== TINAGL1 (Tubulointerstitial nephritis antigen-like), Homo sapiens (entries 1 to 220 of 440) ==

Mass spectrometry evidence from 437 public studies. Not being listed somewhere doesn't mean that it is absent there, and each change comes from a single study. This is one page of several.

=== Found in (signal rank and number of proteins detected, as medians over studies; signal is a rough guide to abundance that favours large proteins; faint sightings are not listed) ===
thoracic aorta: rank 130 of 6800 (1 study)
coronary artery: rank 54 of 880 (1 study)
placental villi: rank 120 of 3200 (1 study)
placental villi (Homo sapiens with Zika virus): rank 120 of 3200 (1 study)
temporal artery: rank 180 of 4200 (1 study)
kidney tubules: rank 220 of 5000 (1 study)
glomerulus: rank 130 of 1600 (6 studies, 88 to 240)
meninges: rank 180 of 3100 (1 study)
kidney tubulointerstitium: rank 260 of 6800 (1 study)
occipital artery: rank 210 of 4200 (1 study)
kidney: rank 190 of 3000 (9 studies, middle half 120 to 240)
lens capsule: rank 92 of 680 (2 studies, 76 to 110)
urinary bladder: rank 220 of 3100 (2 studies, 78 to 360)
breast lobules: rank 120 of 900 (1 study)
interventricular septum: rank 300 of 5400 (1 study)
glomeruli: rank 130 of 1000 (4 studies, 48 to 280)
epiretinal membrane: rank 140 of 1200 (1 study)
thyroid gland: rank 270 of 4100 (2 studies, 180 to 350)
carotid artery: rank 160 of 1200 (2 studies, 150 to 170)
intracranial artery: rank 95 of 420 (1 study)
olfactory mucosa: rank 280 of 3300 (1 study)
kidney cortex: rank 340 of 4600 (2 studies, 200 to 470)
iris: rank 260 of 2800 (1 study)
subcutaneous adipose tissue: rank 320 of 3900 (3 studies, 300 to 620)
uterosacral ligament: rank 160 of 870 (1 study)
lymph node: rank 240 of 2000 (1 study)
craniopharyngioma: rank 330 of 3600 (1 study)
synovial membrane: rank 460 of 7000 (1 study)
mitral valve: rank 150 of 780 (1 study)
enteroids: rank 440 of 6300 (1 study)
lung fibroblasts on scaffold: rank 110 of 390 (1 study)
carotid atherosclerotic plaque: rank 370 of 4400 (1 study)
alveolar type 2 epithelial cells: rank 290 of 2600 (1 study)
jejunal enteroids: rank 480 of 6700 (1 study)
thyroid: rank 260 of 1900 (2 studies, 170 to 350)
left ventricle myocardium: rank 320 of 2700 (3 studies, 220 to 1800)
endothelial colony forming cells: rank 590 of 8300 (1 study)
breast: rank 420 of 3900 (4 studies, 150 to 1300)
inner limiting membrane: rank 180 of 670 (1 study)
mammary gland: rank 220 of 950 (1 study)
myocardium: rank 390 of 2800 (1 study)
cerebral arteries: rank 150 of 430 (1 study)
femoral artery: rank 470 of 3600 (1 study)
anterior lens capsule: rank 600 of 5500 (1 study)
blood outgrowth endothelial cells: rank 740 of 8300 (1 study)
intestinal epithelial cell monolayers: rank 600 of 5500 (1 study)
follicular fluid: rank 270 of 980 (1 study)
right atrial appendage: rank 550 of 3900 (1 study)
chorionic villi: rank 310 of 1100 (2 studies, 200 to 420)
left ventricle: rank 660 of 5000 (5 studies, 420 to 2700)
tubulointerstitium: rank 350 of 1300 (1 study)
brain capillary: rank 190 of 390 (1 study)
nasal mucosa: rank 480 of 2400 (2 studies, 290 to 680)
umbilical artery: rank 240 of 500 (1 study)
intestinal organoid monolayers (Homo sapiens with microbial community): rank 850 of 6300 (1 study)
aortic endothelial cells: rank 1000 of 8600 (1 study)
prostate: rank 440 of 1600 (4 studies, 250 to 4700)
trigeminal ganglion: rank 530 of 2300 (1 study)
left atrial appendage: rank 530 of 2200 (1 study)
exocrine pancreas: rank 940 of 6700 (1 study)
liver endothelial cells: rank 1100 of 8400 (1 study)
olfactory bulb: rank 680 of 3000 (2 studies, 510 to 840)
sural nerve: rank 380 of 920 (1 study)
pancreatic neuroendocrine neoplasm: rank 1100 of 7000 (1 study)
colon: rank 850 of 4300 (6 studies, 800 to 2900)
heart left ventricle: rank 720 of 3100 (5 studies, 360 to 2900)
metastatic pancreatic ductal adenocarcinoma tumor: rank 1100 of 7000 (1 study)
pancreatic tumor: rank 970 of 5100 (4 studies, 730 to 2000)
intestine: rank 690 of 2600 (1 study)
organotypic epidermis: rank 1100 of 6700 (1 study)
frontal cortex: rank 820 of 3300 (3 studies, 690 to 3900)
brainstem: rank 900 of 4000 (1 study)
heart: rank 840 of 3500 (4 studies, 270 to 970)
motor cortex: rank 790 of 3000 (1 study)
liver metastasis: rank 1200 of 7000 (1 study)
sweat: rank 450 of 920 (2 studies, 450 to 460)
colorectal cancer organoids: rank 1200 of 6200 (3 studies, 220 to 3200)
adrenal gland: rank 1200 of 6300 (3 studies, 680 to 1500)
lung: rank 1100 of 4700 (7 studies, 580 to 2300)
white matter: rank 930 of 3600 (3 studies, 710 to 1500)
paraganglioma: rank 920 of 3500 (1 study)
cardiac fibroblasts: rank 990 of 3900 (1 study)
skeletal muscle: rank 830 of 2700 (11 studies, middle half 760 to 1100)
cortex-derived Silk-Ovarioids: rank 380 of 580 (1 study)
bronchial epithelial cells (Homo sapiens with Severe acute respiratory syndrome coronavirus 2): rank 1200 of 5400 (1 study)
brain endothelial cells: rank 1500 of 8500 (1 study)
coronary artery smooth muscle cells: rank 1000 of 3800 (1 study)
pheochromocytoma cells: rank 980 of 3600 (1 study)
cardiac endothelial cells: rank 1500 of 8400 (1 study)
visceral adipose tissue: rank 810 of 2400 (2 studies, 410 to 1200)
retina: rank 1100 of 4100 (2 studies, 230 to 2000)
cardiac organoids: rank 1300 of 5200 (2 studies, 780 to 1700)
urine: rank 640 of 1300 (6 studies, 450 to 980)
meningioma: rank 590 of 1100 (1 study)
iPSC-derived endothelial cells: rank 1500 of 6700 (1 study)
jejunal mucosa: rank 1500 of 6400 (1 study)
infrarenal aorta: rank 900 of 2300 (1 study)
premotor cortex: rank 1100 of 3700 (1 study)
lung endothelial cells: rank 1700 of 8500 (1 study)
bronchial epithelial cells (Homo sapiens with Severe acute respiratory syndrome-related coronavirus): rank 1400 of 5400 (1 study)
esophagus: rank 1500 of 5900 (2 studies, 1300 to 1800)
cardiac microtissue: rank 1200 of 3300 (1 study)
pancreas: rank 1200 of 3600 (6 studies, 930 to 2100)
cerebral cortex: rank 1400 of 4600 (4 studies, 1200 to 1800)
prefrontal cortex: rank 1900 of 8500 (1 study)
outer annulus fibrosus: rank 820 of 1500 (1 study)
proximal tubular epithelial cells: rank 1700 of 6400 (1 study)
semen: rank 890 of 1800 (1 study)
brain: rank 1500 of 5100 (3 studies, 1400 to 2500)
type 2 skeletal muscle fibers: rank 920 of 1900 (1 study)
appendix: rank 960 of 2000 (1 study)
duodenum: rank 840 of 1500 (1 study)
oral squamous cell carcinoma: rank 1500 of 4600 (1 study)
HMC3 cells: rank 2000 of 8200 (1 study)
substantia nigra: rank 1600 of 5000 (2 studies, 1500 to 1700)
pancreatic tumor epithelium: rank 1300 of 3200 (1 study)
liver sinusoidal endothelial cells: rank 1900 of 6800 (1 study)
kidney endothelial cells: rank 2100 of 8500 (1 study)
maternal-fetal contact region: rank 810 of 1200 (1 study)
colon mucosa: rank 1400 of 3700 (4 studies, 1400 to 2800)
ascending colon: rank 1100 of 2300 (1 study)
KURAMOCHI cells: rank 1700 of 5100 (1 study)
pancreatic ductal adenocarcinoma xenograft (Homo sapiens with Mus musculus): rank 1300 of 2800 (1 study)
pancreatic islets: rank 1800 of 5800 (2 studies, 1100 to 2500)
tear fluid: rank 1200 of 2700 (4 studies, 610 to 1900)
patient-derived tumoroids: rank 2000 of 6600 (1 study)
coronary artery endothelial cells: rank 1700 of 4700 (3 studies, 1400 to 1800)
gastric tumor stroma: rank 960 of 1500 (1 study)
perirhinal cortex: rank 1700 of 4900 (1 study)
IGROV1 cells: rank 1800 of 5200 (1 study)
colorectal tumor: rank 1700 of 4700 (4 studies, 1500 to 3700)
ileum: rank 1500 of 3500 (1 study)
bronchial epithelial cells: rank 1700 of 4600 (2 studies, 1700 to 1800)
CA1 region of hippocampus: rank 1900 of 5300 (1 study)
skull bone marrow: rank 1700 of 4300 (1 study)
skin: rank 1500 of 3400 (9 studies, middle half 1100 to 2000)
dermis: rank 1100 of 1800 (2 studies, 350 to 1800)
cerebellum: rank 1600 of 3700 (3 studies, 860 to 2000)
ECRF24 cells: rank 1500 of 3300 (1 study)
skeletal muscle fibers: rank 1200 of 2200 (3 studies, 1000 to 1300)
entorhinal cortex: rank 1800 of 4800 (1 study)
aortic valve: rank 1600 of 3800 (1 study)
HUVEC: rank 2300 of 7500 (4 studies, 1400 to 4600)
rectal cancer: rank 1700 of 4000 (1 study)
type 1 skeletal muscle fibers: rank 1200 of 1900 (1 study)
adrenal medulla: rank 1400 of 2400 (1 study)
decidua: rank 1200 of 1900 (1 study)
tumor: rank 2200 of 6200 (1 study)
exocrine pancreas parenchyma: rank 1400 of 2500 (1 study)
ovarian carcinoma: rank 1900 of 4400 (1 study)
JHOC-5 cells: rank 2300 of 6900 (2 studies, 1200 to 3500)
pancreatic tumor stroma: rank 1200 of 1900 (1 study)
skull: rank 1900 of 4200 (2 studies, 670 to 3000)
choroid plexus organoids: rank 2300 of 6300 (1 study)
hippocampus: rank 1900 of 4200 (3 studies, 1000 to 2400)
bile duct: rank 1500 of 2800 (2 studies, 490 to 2500)
melanoma tumor: rank 1500 of 2700 (1 study)
pancreatic stroma: rank 1400 of 2000 (1 study)
Caki-2 cells: rank 1700 of 3300 (1 study)
lung tumor: rank 2200 of 5100 (4 studies, 1700 to 3800)
RMG-1 cells: rank 1500 of 2500 (1 study)
OVSAHO cells: rank 2200 of 5000 (1 study)
liver: rank 2100 of 4800 (14 studies, middle half 1500 to 2700)
RT-112 cells: rank 1600 of 2600 (1 study)
temporal cortex: rank 2200 of 4800 (2 studies, 2000 to 2400)
HBEC3-KT cells: rank 2100 of 4600 (1 study)
amnion: rank 1400 of 2100 (1 study)
skin organoid epidermis: rank 2700 of 7100 (1 study)
iPSC-derived cardiomyocytes: rank 2500 of 6300 (2 studies, 950 to 4100)
melanoma: rank 2500 of 6100 (2 studies, 1200 to 3800)
medulloblastoma tumor: rank 2900 of 8300 (1 study)
fibroblastic foci: rank 1700 of 2700 (1 study)
CaOV3 cells: rank 2300 of 5000 (1 study)
endothelial cells: rank 2100 of 4300 (1 study)
sperm: rank 2400 of 5000 (1 study)
cerebral organoids: rank 2800 of 6800 (4 studies, 1600 to 4300)
RCC4 cells: rank 2700 of 6300 (1 study)
ACHN cells: rank 2000 of 3400 (1 study)
soleus muscle: rank 2000 of 3600 (1 study)
N/TERT-1 keratinocytes: rank 2800 of 6900 (1 study)
midbrain organoids: rank 2300 of 4400 (2 studies, 1000 to 3600)
umbilical vein endothelial cells: rank 2300 of 4200 (2 studies, 1000 to 3500)
renal proximal tubular epithelial cells: rank 3100 of 7500 (1 study)
renal proximal tubular epithelial cells (Homo sapiens with BK polyomavirus): rank 3200 of 7500 (1 study)
urothelial cells: rank 3200 of 7500 (1 study)
HT-29 cells: rank 3300 of 8000 (4 studies, 2100 to 6500)
Huh7 cells (Homo sapiens with Severe acute respiratory syndrome coronavirus 2): rank 2400 of 4200 (1 study)
breast tumor: rank 2600 of 4800 (2 studies, 1400 to 3800)
medulloblastoma: rank 3300 of 7700 (2 studies, 2900 to 3700)
HFFF-TERT fibroblasts (Homo sapiens with Human betaherpesvirus 5): rank 3000 of 6200 (1 study)
SK-OV-3 cells: rank 2600 of 4900 (1 study)
urothelial cells (Homo sapiens with BK polyomavirus): rank 3300 of 7500 (1 study)
muscle-tendon tissue: rank 2100 of 3000 (1 study)
colon organoids: rank 2600 of 4800 (2 studies, 920 to 4400)
NT2-D1 cells: rank 2700 of 4800 (1 study)
high-grade glioma: rank 2600 of 4600 (1 study)
middle temporal gyrus: rank 2200 of 3200 (1 study)
sensorimotor cortex: rank 2200 of 3200 (1 study)
placenta barrier model: rank 3300 of 7000 (1 study)
BT-20 cells: rank 3600 of 8100 (1 study)
right atrium: rank 2900 of 5300 (1 study)
kidney organoids: rank 2600 of 4200 (1 study)
brain microvascular endothelial cells: rank 3300 of 6500 (2 studies, 3100 to 3400)
dermal microvascular endothelial cells: rank 3300 of 6500 (1 study)
tonsil: rank 2900 of 5000 (1 study)
ovarian tumor: rank 3400 of 6800 (2 studies, 2200 to 4700)
left atrium: rank 3100 of 5300 (1 study)
prostate cancer organoids: rank 3600 of 7100 (1 study)
colorectal adenoma: rank 3400 of 6300 (2 studies, 2500 to 4200)
EBC-1 cells: rank 3600 of 7100 (1 study)
embryoid bodies: rank 4100 of 8900 (1 study)
head and neck squamous cell carcinoma tumor: rank 4200 of 9200 (1 study)
astrocytes (Homo sapiens with Human immunodeficiency virus 1 with Severe acute respiratory syndrome coronavirus 2): rank 3300 of 5600 (1 study)
Calu-3 cells: rank 3800 of 7400 (2 studies, 3500 to 4200)
K029A cells: rank 3600 of 6300 (1 study)
lentoid bodies: rank 4200 of 8700 (1 study)
Calu-3 cells (Homo sapiens with Severe acute respiratory syndrome coronavirus 2): rank 3900 of 7400 (4 studies, 1700 to 4000)
transplanted colon organoids: rank 3100 of 4700 (1 study)
trophoblast stem cells: rank 3000 of 4400 (1 study)
Burkitt lymphoma tumor: rank 3200 of 4900 (1 study)